Plasmodium falciparum PF3D7_1250800 DNA repair protein rhp16, putative

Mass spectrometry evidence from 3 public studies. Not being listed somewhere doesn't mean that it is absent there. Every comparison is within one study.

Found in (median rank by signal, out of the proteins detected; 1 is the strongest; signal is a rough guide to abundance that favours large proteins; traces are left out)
* cultured cells	#2000 of 3500 (1 study)
* gametocytes	#2500 of 4300 (1 study)

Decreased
* Plasmodium falciparum IGP2 gametocytes in cultured human red blood cells | DPL deletion vs wild type, day 12 | 1.9-fold (n=4)

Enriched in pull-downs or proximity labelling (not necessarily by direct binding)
* streptavidin pull-downs from Plasmodium falciparum 3D7 blood-stage parasites expressing 2xFKBP-PfVAP and FRB-miniTurbo | rapalog-induced miniTurbo recruitment to PfVAP vs no rapalog | 5.8-fold (n=3)